LOC100384866 – Isoleucyl-tRNA synthetase in Zea mays

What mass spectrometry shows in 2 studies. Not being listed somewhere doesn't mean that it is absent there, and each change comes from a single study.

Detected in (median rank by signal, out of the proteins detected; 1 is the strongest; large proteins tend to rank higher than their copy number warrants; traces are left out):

root | rank 650 of 3700 (2 studies, 330 to 960)

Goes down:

roots of greenhouse-grown maize plants inoculated with Andropogon virginicus soil rhizobiota; live vs autoclaved Andropogon inoculum, both under drought: 1.7-fold (n=3)
roots of greenhouse-grown maize plants inoculated with Andropogon virginicus soil rhizobiota; live vs autoclaved Andropogon inoculum, both under ambient moisture: 1.6-fold (n=3)